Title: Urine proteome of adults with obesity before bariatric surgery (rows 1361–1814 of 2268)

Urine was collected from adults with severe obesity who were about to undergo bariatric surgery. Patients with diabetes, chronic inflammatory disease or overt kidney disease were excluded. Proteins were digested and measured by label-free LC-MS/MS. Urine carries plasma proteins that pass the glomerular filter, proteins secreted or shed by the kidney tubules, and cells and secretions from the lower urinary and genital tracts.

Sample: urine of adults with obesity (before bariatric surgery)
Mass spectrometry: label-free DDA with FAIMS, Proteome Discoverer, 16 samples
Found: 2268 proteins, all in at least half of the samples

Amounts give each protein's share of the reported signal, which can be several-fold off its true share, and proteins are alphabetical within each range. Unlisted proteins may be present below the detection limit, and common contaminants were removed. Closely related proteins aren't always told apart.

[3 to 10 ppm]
Alanine--tRNA ligase, cytoplasmic (AARS1)
Abl interactor 1 (ABI1)
Target of Nesh-SH3 (ABI3BP)
Actin-binding LIM protein 1 (ABLIM1)
Histo-blood group ABO system transferase (ABO)
3-ketoacyl-CoA thiolase, peroxisomal (ACAA1)
Aggrecan core protein (ACAN)
Long-chain-fatty-acid--CoA ligase 1 (ACSL1)
Acetyl-coenzyme A synthetase, cytoplasmic (ACSS2)
Activin receptor type-1B (ACVR1B)
A disintegrin and metalloproteinase with thrombospondin motifs 17 (ADAMTS17)
Adhesion G protein-coupled receptor F5 (ADGRF5)
Adhesion G-protein coupled receptor G1 (ADGRG1)
Adhesion G protein-coupled receptor L1 (ADGRL1)
Adenosine kinase (ADK)
Adenylosuccinate synthetase isozyme 2 (ADSS2)
Afadin (AFDN)
Arf-GAP domain and FG repeat-containing protein 1 (AGFG1)
Glycogen debranching enzyme (AGL)
S-adenosylhomocysteine hydrolase-like protein 1 (AHCYL1)
Apoptosis-inducing factor 1, mitochondrial (AIFM1)
Adenylate kinase isoenzyme 1 (AK1)
Adenylate kinase 2, mitochondrial (AK2)
A-kinase-interacting protein 1 (AKIP1)
Aldehyde dehydrogenase, dimeric NADP-preferring (ALDH3A1)
Aldehyde dehydrogenase family 3 member A2 (ALDH3A2)
Ankyrin repeat domain-containing protein 22 (ANKRD22)
Ankyrin repeat domain-containing protein 35 (ANKRD35)
Acidic leucine-rich nuclear phosphoprotein 32 family member A (ANP32A)
Acidic leucine-rich nuclear phosphoprotein 32 family member B (ANP32B)
AP-1 complex subunit gamma-1 (AP1G1)
AP-2 complex subunit alpha-1 (AP2A1)
AP-2 complex subunit mu (AP2M1)
Apolipoprotein C-I (APOC1)
Adenine phosphoribosyltransferase (APRT)
Coatomer subunit delta (ARCN1)
Rho guanine nucleotide exchange factor 2 (ARHGEF2)
Actin-related protein 2/3 complex subunit 5 (ARPC5)
Beta-arrestin-2 (ARRB2)
Arrestin domain-containing protein 1 (ARRDC1)
Sodium/potassium-transporting ATPase subunit beta-1 (ATP1B1)
ATP synthase peripheral stalk subunit OSCP, mitochondrial (ATP5PO)
V-type proton ATPase 116 kDa subunit a 1 (ATP6V0A1)
V-type proton ATPase 116 kDa subunit a 4 (ATP6V0A4)
V-type proton ATPase subunit B, kidney isoform (ATP6V1B1)
V-type proton ATPase subunit D (ATP6V1D)
Brevican core protein (BCAN)
D-beta-hydroxybutyrate dehydrogenase, mitochondrial (BDH1)
Bisphosphoglycerate mutase (BPGM)
Complement C1q subcomponent subunit B (C1QB)
Complement C2 (C2)
Complement component C6 (C6)
Complement component C8 beta chain (C8B)
Complement component C8 gamma chain (C8G)
Voltage-dependent calcium channel subunit alpha-2/delta-1 (CACNA2D1)
Calmodulin-3 (CALM3)
Calpain-5 (CAPN5)
Calcium-regulated heat-stable protein 1 (CARHSP1)
Caspase-3 (CASP3)
Coiled-coil and C2 domain-containing protein 1A (CC2D1A)
CD2-associated protein (CD2AP)
CMRF35-like molecule 2 (CD300E)
CMRF35-like molecule 1 (CD300LF)
Membrane cofactor protein (CD46)
CD5 antigen-like (CD5L)
Hsp90 co-chaperone Cdc37 (CDC37)
Serine/threonine-protein kinase MRCK beta (CDC42BPB)
Cadherin-16 (CDH16)
Cadherin-19 (CDH19)
Cadherin-3 (CDH3)
Complement factor H-related protein 3 (CFHR3)
Glycoprotein hormones alpha chain (CGA)
Cingulin-like protein 1 (CGNL1)
Chromogranin-A (CHGA)
Chitinase-3-like protein 1 (CHI3L1)
Charged multivesicular body protein 3 (CHMP3)
Creatine kinase B-type (CKB)
C-type lectin domain family 14 member A (CLEC14A)
CAP-Gly domain-containing linker protein 1 (CLIP1)
Beta-Ala-His dipeptidase (CNDP1)
Calponin-3 (CNN3)
CCR4-NOT transcription complex subunit 1 (CNOT1)
Collagen alpha-2(V) chain (COL5A2)
Collagen alpha-1(VII) chain (COL7A1)
Catechol O-methyltransferase (COMT)
Coatomer subunit beta (COPB1)
Serine/threonine-protein phosphatase CPPED1 (CPPED1)
Protein CREG1 (CREG1)
Cysteine-rich protein 2 (CRIP2)
Macrophage colony-stimulating factor 1 receptor (CSF1R)
Tyrosine-protein kinase CSK (CSK)
Casein kinase I isoform alpha (CSNK1A1)
Cathepsin S (CTSS)
Cullin-4B (CUL4B)
NADH-cytochrome b5 reductase 1 (CYB5R1)
Cytochrome b-245 light chain (CYBA)
Plasma membrane ascorbate-dependent reductase CYBRD1 (CYBRD1)
CYFIP-related Rac1 interactor B (CYRIB)
Cysteine-rich and transmembrane domain-containing protein 1 (CYSTM1)
ATP-dependent RNA helicase DDX1 (DDX1)
Probable ATP-dependent RNA helicase DDX17 (DDX17)
Protein DEK (DEK)
Density-regulated protein (DENR)
Dehydrogenase/reductase SDR family member 7 (DHRS7)
Dihydrolipoyllysine-residue acetyltransferase component of pyruvate dehydrogenase complex, mitochondrial (DLAT)
Dihydrolipoyllysine-residue succinyltransferase component of 2-oxoglutarate dehydrogenase complex, mitochondrial (DLST)
Dermokine (DMKN)
DnaJ homolog subfamily C member 3 (DNAJC3)
Dedicator of cytokinesis protein 9 (DOCK9)
Dihydropyrimidinase (DPYS)
Desmoglein-2 (DSG2)
Cytoplasmic dynein 1 intermediate chain 2 (DYNC1I2)
Cytoplasmic dynein 1 light intermediate chain 2 (DYNC1LI2)
Delta(3,5)-Delta(2,4)-dienoyl-CoA isomerase, mitochondrial (ECH1)
Eukaryotic translation initiation factor 2 subunit 2 (EIF2S2)
Eukaryotic translation initiation factor 3 subunit C (EIF3C)
Eukaryotic translation initiation factor 3 subunit I (EIF3I)
Eukaryotic initiation factor 4A-II (EIF4A2)
Eukaryotic translation initiation factor 5 (EIF5)
Elongin-B (ELOB)
Elongin-C (ELOC)
EMILIN-1 (EMILIN1)
Endoglin (ENG)
Eosinophil peroxidase (EPX)
Endoplasmic reticulum aminopeptidase 1 (ERAP1)
Endoplasmic reticulum metallopeptidase 1 (ERMP1)
Epithelial splicing regulatory protein 1 (ESRP1)
Exocyst complex component 4 (EXOC4)
Exocyst complex component 6 (EXOC6)
Coagulation factor X (F10)
Fatty acid-binding protein, adipocyte (FABP4)
Fumarylacetoacetase (FAH)
Protein FAM151A (FAM151A)
Phenylalanine--tRNA ligase beta subunit (FARSB)
Protocadherin Fat 2 (FAT2)
Low affinity immunoglobulin gamma Fc region receptor III-B (FCGR3B)
Fermitin family homolog 1 (FERMT1)
Fermitin family homolog 3 (FERMT3)
Flotillin-2 (FLOT2)
Formin-like protein 1 (FMNL1)
Protein furry homolog-like (FRYL)
Ferritin light chain (FTL)
Furin (FURIN)
4-galactosyl-N-acetylglucosaminide 3-alpha-L-fucosyltransferase FUT5 (FUT5)
Ras GTPase-activating protein-binding protein 2 (G3BP2)
UDP-glucose 4-epimerase (GALE)
Galactokinase (GALK1)
Polypeptide N-acetylgalactosaminyltransferase 18 (GALNT18)
Trifunctional purine biosynthetic protein adenosine-3 (GART)
Guanylate-binding protein 1 (GBP1)
Grancalcin (GCA)
Stalled ribosome sensor GCN1 (GCN1)
Guanine deaminase (GDA)
Rab GDP dissociation inhibitor alpha (GDI1)
Glutamine--fructose-6-phosphate aminotransferase [isomerizing] 1 (GFPT1)
GDP-L-fucose synthase (GFUS)
Glutathione hydrolase 6 (GGT6)
Growth hormone-inducible transmembrane protein (GHITM)
Glycerol kinase (GK)
GDP-mannose 4,6 dehydratase (GMDS)
Mannose-1-phosphate guanylyltransferase catalytic subunit beta (GMPPB)
Guanine nucleotide-binding protein subunit alpha-13 (GNA13)
Glucosamine-6-phosphate deaminase 1 (GNPDA1)
Golgin subfamily A member 4 (GOLGA4)
Platelet glycoprotein Ib alpha chain (GP1BA)
Pancreatic secretory granule membrane major glycoprotein GP2 (GP2)
Glycerol-3-phosphate dehydrogenase 1-like protein (GPD1L)
Glycerol-3-phosphate dehydrogenase, mitochondrial (GPD2)
Alanine aminotransferase 1 (GPT)
Phospholipid hydroperoxide glutathione peroxidase GPX4 (GPX4)
Growth factor receptor-bound protein 2 (GRB2)
Eukaryotic peptide chain release factor GTP-binding subunit ERF3A (GSPT1)
Glycogenin-1 (GYG1)
Histone H2A type 2-B (H2AC21)
Histone H2A type 1-B/E (H2AC4)
Very-long-chain (3R)-3-hydroxyacyl-CoA dehydratase 3 (HACD3)
Histidine ammonia-lyase (HAL)
3-hydroxyisobutyryl-CoA hydrolase, mitochondrial (HIBCH)
Adenosine 5'-monophosphoramidase HINT1 (HINT1)
HLA class I histocompatibility antigen, A alpha chain (HLA-A)
Hydroxymethylglutaryl-CoA synthase, cytoplasmic (HMGCS1)
Hydroxymethylglutaryl-CoA synthase, mitochondrial (HMGCS2)
Heme oxygenase 2 (HMOX2)
Histamine N-methyltransferase (HNMT)
Heterogeneous nuclear ribonucleoprotein F (HNRNPF)
Heterogeneous nuclear ribonucleoprotein H3 (HNRNPH3)
Heterogeneous nuclear ribonucleoprotein U-like protein 1 (HNRNPUL1)
4-hydroxyphenylpyruvate dioxygenase (HPD)
Heat shock-related 70 kDa protein 2 (HSPA2)
Heat shock 70 kDa protein 4L (HSPA4L)
Intercellular adhesion molecule 3 (ICAM3)
Isocitrate dehydrogenase [NAD] subunit alpha, mitochondrial (IDH3A)
Alpha-L-iduronidase (IDUA)
Interferon-induced protein with tetratricopeptide repeats 3 (IFIT3)
Immunoglobulin heavy variable 3-53 (IGHV3-53)
Immunoglobulin heavy variable 3-66 (IGHV3-66)
Immunoglobulin heavy variable 6-1 (IGHV6-1)
Immunoglobulin heavy variable 7-4-1 (IGHV7-4-1)
Immunoglobulin kappa variable 1-17 (IGKV1-17)
Immunoglobulin kappa variable 6-21 (IGKV6-21)
Immunoglobulin lambda variable 3-9 (IGLV3-9)
Immunoglobulin lambda variable 5-45 (IGLV5-45)
Immunoglobulin lambda variable 7-43 (IGLV7-43)
Immunoglobulin lambda variable 9-49 (IGLV9-49)
Interleukin-1 receptor type 1 (IL1R1)
Inositol monophosphatase 2 (IMPA2)
Inosine-5'-monophosphate dehydrogenase 2 (IMPDH2)
Importin-5 (IPO5)
T-cell immunomodulatory protein (ITFG1)
Integrin alpha-1 (ITGA1)
Integrin beta-1 (ITGB1)
Inter-alpha-trypsin inhibitor heavy chain H5 (ITIH5)
Inositol-trisphosphate 3-kinase C (ITPKC)
Junctional adhesion molecule-like (JAML)
Dyslexia-associated protein KIAA0319-like protein (KIAA0319L)
Kinesin light chain 4 (KLC4)
Prostate-specific antigen (KLK3)
Kinectin (KTN1)
Laminin subunit beta-1 (LAMB1)
Laminin subunit beta-2 (LAMB2)
Glutathione S-transferase LANCL1 (LANCL1)
Liver-expressed antimicrobial peptide 2 (LEAP2)
Leukocyte immunoglobulin-like receptor subfamily B member 1 (LILRB1)
Lysosomal acid lipase/cholesteryl ester hydrolase (LIPA)
Protein ERGIC-53 (LMAN1)
Lipoprotein lipase (LPL)
Lipopolysaccharide-responsive and beige-like anchor protein (LRBA)
Leucine-rich repeat-containing protein 15 (LRRC15)
Leucine-rich repeat-containing protein 59 (LRRC59)
Leucine-rich repeat flightless-interacting protein 2 (LRRFIP2)
Lipolysis-stimulated lipoprotein receptor (LSR)
Mannosyl-oligosaccharide 1,2-alpha-mannosidase IC (MAN1C1)
Lysosomal alpha-mannosidase (MAN2B1)
Amine oxidase [flavin-containing] A (MAOA)
Microtubule-associated protein 4 (MAP4)
Mitogen-activated protein kinase 14 (MAPK14)
Myristoylated alanine-rich C-kinase substrate (MARCKS)
Methionine--tRNA ligase, cytoplasmic (MARS1)
MTOR-associated protein MEAK7 (MEAK7)
Methionine aminopeptidase 1 (METAP1)
Microfibril-associated glycoprotein 4 (MFAP4)
Microsomal glutathione S-transferase 2 (MGST2)
Melanoma inhibitory activity protein 2 (MIA2)
Helicase MOV-10 (MOV10)
Mucin-4 (MUC4)
Diphosphomevalonate decarboxylase (MVD)
Myeloid-derived growth factor (MYDGF)
Unconventional myosin-XVIIIa (MYO18A)
Unconventional myosin-Vb (MYO5B)
N-alpha-acetyltransferase 15, NatA auxiliary subunit (NAA15)
N-acylethanolamine-hydrolyzing acid amidase (NAAA)
Nascent polypeptide-associated complex subunit alpha, muscle-specific form (NACA)
N-acetylneuraminate-9-phosphate synthase (NANS)
Alpha-soluble NSF attachment protein (NAPA)
Gamma-soluble NSF attachment protein (NAPG)
Neural cell adhesion molecule 2 (NCAM2)
Protein NDRG2 (NDRG2)
NADH-ubiquinone oxidoreductase 75 kDa subunit, mitochondrial (NDUFS1)
Nebulin (NEB)
Nectin-3 (NECTIN3)
Omega-amidase NIT2 (NIT2)
Nucleoside diphosphate kinase A (NME1)
NAD(P) transhydrogenase, mitochondrial (NNT)
Non-POU domain-containing octamer-binding protein (NONO)
Podocin (NPHS2)
Neuroplastin (NPTN)
Neuropilin-1 (NRP1)
5'(3')-deoxyribonucleotidase, cytosolic type (NT5C)
Cytosolic purine 5'-nucleotidase (NT5C2)
Cytosolic 5'-nucleotidase 3A (NT5C3A)
Oxidized purine nucleoside triphosphate hydrolase (NUDT1)
ADP-sugar pyrophosphatase (NUDT5)
Out at first protein homolog (OAF)
Mimecan (OGN)
Osteoclast-stimulating factor 1 (OSTF1)
Ubiquitin thioesterase OTUB1 (OTUB1)
Serine/threonine-protein kinase OSR1 (OXSR1)
Protein kinase C and casein kinase substrate in neurons protein 2 (PACSIN2)
Protein-arginine deiminase type-1 (PADI1)
Bifunctional 3'-phosphoadenosine 5'-phosphosulfate synthase 2 (PAPSS2)
Partitioning defective 6 homolog beta (PARD6B)
Poly(rC)-binding protein 2 (PCBP2)
Phosphoenolpyruvate carboxykinase, cytosolic [GTP] (PCK1)
Phosphoenolpyruvate carboxykinase [GTP], mitochondrial (PCK2)
ProSAAS (PCSK1N)
Astrocytic phosphoprotein PEA-15 (PEA15)
Peflin (PEF1)
ATP-dependent 6-phosphofructokinase, platelet type (PFKP)
Membrane-associated progesterone receptor component 1 (PGRMC1)
Membrane-associated progesterone receptor component 2 (PGRMC2)
Peptidase inhibitor 15 (PI15)
PITH domain-containing protein 1 (PITHD1)
Phosphatidylinositol transfer protein beta isoform (PITPNB)
Serine/threonine-protein kinase N1 (PKN1)
Multifunctional procollagen lysine hydroxylase and glycosyltransferase LH3 (PLOD3)
Plastin-1 (PLS1)
Protein PML (PML)
POTE ankyrin domain family member F (POTEF)
Serine/threonine-protein phosphatase PP1-beta catalytic subunit (PPP1CB)
Serine/threonine-protein phosphatase 2A 55 kDa regulatory subunit B alpha isoform (PPP2R2A)
Palmitoyl-protein thioesterase 1 (PPT1)
Thioredoxin-dependent peroxide reductase, mitochondrial (PRDX3)
5'-AMP-activated protein kinase subunit gamma-1 (PRKAG1)
Protein kinase C delta type (PRKCD)
Pre-mRNA-processing-splicing factor 8 (PRPF8)
Ribose-phosphate pyrophosphokinase 2 (PRPS2)
Phosphoribosyl pyrophosphate synthase-associated protein 1 (PRPSAP1)
26S proteasome regulatory subunit 6A (PSMC3)
26S proteasome regulatory subunit 8 (PSMC5)
26S proteasome non-ATPase regulatory subunit 11 (PSMD11)
26S proteasome non-ATPase regulatory subunit 12 (PSMD12)
26S proteasome non-ATPase regulatory subunit 13 (PSMD13)
26S proteasome non-ATPase regulatory subunit 3 (PSMD3)
26S proteasome non-ATPase regulatory subunit 4 (PSMD4)
26S proteasome non-ATPase regulatory subunit 7 (PSMD7)
Proteasome activator complex subunit 2 (PSME2)
N-acetyltaurine hydrolase (PTER)
Protein-tyrosine kinase 6 (PTK6)
Inactive tyrosine-protein kinase 7 (PTK7)
Serine/threonine-protein phosphatase 2A activator (PTPA)
Receptor-type tyrosine-protein phosphatase C (PTPRC)
Receptor-type tyrosine-protein phosphatase F (PTPRF)
Ras-related protein Rab-13 (RAB13)
Ras-related protein Rab-5A (RAB5A)
Rab GTPase-activating protein 1 (RABGAP1)
Ras-related C3 botulinum toxin substrate 2 (RAC2)
Ras-related protein Ral-A (RALA)
RNA-binding protein Raly (RALY)
Retinoic acid receptor responder protein 1 (RARRES1)
Arginine--tRNA ligase, cytoplasmic (RARS1)
RNA-binding protein 8A (RBM8A)
Oligoribonuclease, mitochondrial (REXO2)
2-iminobutanoate/2-iminopropanoate deaminase (RIDA)
Ribonuclease 7 (RNASE7)
E3 ubiquitin-protein ligase RNF149 (RNF149)
RNA-binding protein RO60 (RO60)
Tyrosine-protein kinase transmembrane receptor ROR2 (ROR2)
Ribose-5-phosphate isomerase (RPIA)
Large ribosomal subunit protein uL16 (RPL10)
Large ribosomal subunit protein eL19 (RPL19)
Large ribosomal subunit protein eL32 (RPL32)
Small ribosomal subunit protein eS17 (RPS17)
Small ribosomal subunit protein eS24 (RPS24)
Small ribosomal subunit protein eS25 (RPS25)
Small ribosomal subunit protein eS27 (RPS27)
Small ribosomal subunit protein uS7 (RPS5)
Repetin (RPTN)
Ras-related protein R-Ras2 (RRAS2)
RNA-splicing ligase RtcB homolog (RTCB)
Reticulon-3 (RTN3)
Protein S100-A4 (S100A4)
Phosphatidylinositol-3-phosphatase SAC1 (SACM1L)
Sorting and assembly machinery component 50 homolog (SAMM50)
Small COPII coat GTPase SAR1B (SAR1B)
Serine--tRNA ligase, cytoplasmic (SARS1)
Ribosome maturation protein SBDS (SBDS)
Sec1 family domain-containing protein 1 (SCFD1)
Scinderin (SCIN)
Sterol carrier protein 2 (SCP2)
Succinate dehydrogenase [ubiquinone] flavoprotein subunit, mitochondrial (SDHA)
Protein sidekick-1 (SDK1)
Epidermal retinol dehydrogenase 2 (SDR16C5)
Signal peptidase complex catalytic subunit SEC11A (SEC11A)
Protein transport protein Sec24C (SEC24C)
Protein transport protein Sec31A (SEC31A)
Selenoprotein P (SELENOP)
Semenogelin-2 (SEMG2)
Septin-9 (SEPTIN9)
Splicing factor 3A subunit 3 (SF3A3)
SH3 domain-binding protein 1 (SH3BP1)
Sialic acid-binding Ig-like lectin 14 (SIGLEC14)
Solute carrier family 13 member 2 (SLC13A2)
Organic anion transporter 3 (SLC22A8)
Mitochondrial adenyl nucleotide antiporter SLC25A24 (SLC25A24)
Solute carrier family 2, facilitated glucose transporter member 14 (SLC2A14)
Proton-coupled amino acid transporter 2 (SLC36A2)
Amino acid transporter heavy chain SLC3A1 (SLC3A1)
Choline transporter-like protein 4 (SLC44A4)
Sodium-coupled monocarboxylate transporter 2 (SLC5A12)
Sodium-dependent neutral amino acid transporter B(0)AT1 (SLC6A19)
Structural maintenance of chromosomes protein 3 (SMC3)
Sphingomyelin phosphodiesterase (SMPD1)
Sorting nexin-18 (SNX18)
Signal peptidase complex subunit 3 (SPCS3)
Testican-1 (SPOCK1)
Spectrin alpha chain, erythrocytic 1 (SPTA1)
Serine palmitoyltransferase 1 (SPTLC1)
Sorcin (SRI)
Serine/arginine-rich splicing factor 6 (SRSF6)
Lupus La protein (SSB)
Single-stranded DNA-binding protein, mitochondrial (SSBP1)
Suppressor of tumorigenicity 14 protein (ST14)
Stress-induced-phosphoprotein 1 (STIP1)
Serine/threonine-protein kinase 24 (STK24)
Dolichyl-diphosphooligosaccharide--protein glycosyltransferase subunit STT3A (STT3A)
Succinate--CoA ligase [ADP/GDP-forming] subunit alpha, mitochondrial (SUCLG1)
Small ubiquitin-related modifier 2 (SUMO2)
Tumor-associated calcium signal transducer 2 (TACSTD2)
TBC1 domain family member 2A (TBC1D2)
Tubulin-specific chaperone A (TBCA)
Protein-glutamine gamma-glutamyltransferase 4 (TGM4)
Thrombospondin-4 (THBS4)
Thyroid hormone receptor-associated protein 3 (THRAP3)
Transmembrane 7 superfamily member 3 (TM7SF3)
Transmembrane 9 superfamily member 4 (TM9SF4)
Calcium load-activated calcium channel (TMCO1)
Transmembrane emp24 domain-containing protein 9 (TMED9)
Voltage-gated monoatomic cation channel TMEM109 (TMEM109)
Tropomodulin-3 (TMOD3)
Toll-interacting protein (TOLLIP)
DNA topoisomerase 1 (TOP1)
Transformer-2 protein homolog beta (TRA2B)
E3 ubiquitin-protein ligase TRIM56 (TRIM56)
Tubulin beta-6 chain (TUBB6)
Thioredoxin domain-containing protein 17 (TXNDC17)
Thioredoxin domain-containing protein 5 (TXNDC5)
Thymidine phosphorylase (TYMP)
Uveal autoantigen with coiled-coil domains and ankyrin repeats (UACA)
Ubiquitin-conjugating enzyme E2 D3 (UBE2D3)
Ubiquitin-conjugating enzyme E2 variant 1 (UBE2V1)
E3 ubiquitin-protein ligase UBR4 (UBR4)
Ubiquitin-conjugating enzyme E2 variant 3 (UEVLD)
UDP-glucose:glycoprotein glucosyltransferase 1 (UGGT1)
Protein unc-45 homolog A (UNC45A)
Putative cytochrome b-c1 complex subunit Rieske-like protein 1 (UQCRFS1P1)
General vesicular transport factor p115 (USO1)
Ubiquitin carboxyl-terminal hydrolase 14 (USP14)
Ubiquitin carboxyl-terminal hydrolase 7 (USP7)
Vesicle-associated membrane protein 8 (VAMP8)
Vasodilator-stimulated phosphoprotein (VASP)
Vacuolar protein sorting-associated protein 26A (VPS26A)
V-set and immunoglobulin domain-containing protein 4 (VSIG4)
Vacuolar protein sorting-associated protein VTA1 homolog (VTA1)
Exportin-1 (XPO1)
Exportin-7 (XPO7)
Tyrosine-protein kinase Yes (YES1)
14-3-3 protein eta (YWHAH)

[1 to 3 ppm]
V-type proton ATPase subunit E 1 (ATP6V1E1)
Beta/gamma crystallin domain-containing protein 2 (CRYBG2)
Casein kinase II subunit beta (CSNK2B)
Eukaryotic peptide chain release factor subunit 1 (ETF1)
Immunoglobulin kappa variable 6D-21 (IGKV6D-21)
Lysophosphatidylcholine acyltransferase 2 (LPCAT2)
GPI ethanolamine phosphate transferase 3, catalytic subunit (PIGO)
Phosphoserine aminotransferase (PSAT1)
26S proteasome non-ATPase regulatory subunit 1 (PSMD1)
Receptor-type tyrosine-protein phosphatase-like N (PTPRN)
Syndecan-1 (SDC1)
Protein transport protein Sec23B (SEC23B)
Transmembrane protein 132A (TMEM132A)
Translin (TSN)
Thiosulfate:glutathione sulfurtransferase (TSTD1)
E3 UFM1-protein ligase 1 (UFL1)
WAP four-disulfide core domain protein 2 (WFDC2)